# TyrRS – Tyrosine--tRNA ligase, Drosophila melanogaster

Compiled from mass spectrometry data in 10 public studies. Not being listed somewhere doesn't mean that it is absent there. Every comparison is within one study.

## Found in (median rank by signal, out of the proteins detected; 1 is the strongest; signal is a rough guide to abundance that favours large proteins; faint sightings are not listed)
• embryo [no. 230 of 1600 (1 study)]
• prepupa [no. 810 of 6900 (1 study)]
• larva [no. 700 of 5100 (2 studies, 550 to 850)]
• flight muscle [no. 850 of 2200 (1 study)]
• midgut [no. 790 of 1400 (2 studies, 760 to 810)]
• head [no. 1600 of 5100 (2 studies, 1400 to 1700)]

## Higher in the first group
• dissected guts of adult male Drosophila melanogaster | P. entomophila infection (6 h) vs uninfected | 1.9× (n=5)
• dissected guts of adult male Drosophila melanogaster | P. entomophila infection (16 h) vs uninfected | 2.2× (n=5)
• dissected guts of adult female Drosophila melanogaster | P. entomophila infection (16 h) vs uninfected | 3.6× (n=5)

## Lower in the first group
• fat body of third instar Drosophila melanogaster larvae | POLγ exonuclease-deficient mtDNA mutator vs tamas wild-type control | 1.8× (n=4)

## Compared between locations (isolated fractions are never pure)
• Drosophila melanogaster | jump muscle vs flight muscle | 1.4× higher (n=2)